# Xenopus tropicalis krt18 – Keratin, type I cytoskeletal 18 [Q6P864]

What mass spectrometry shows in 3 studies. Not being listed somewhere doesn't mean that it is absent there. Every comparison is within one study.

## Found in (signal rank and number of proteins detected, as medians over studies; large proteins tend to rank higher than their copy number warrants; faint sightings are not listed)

  embryo [#370 of 1900 (1 study)]
  stratum corneum [#200 of 290 (1 study)]
  toe tip with claw [#840 of 2100 (1 study)]
  toe tip [#910 of 2300 (1 study)]
  back skin [#1000 of 2100 (1 study)]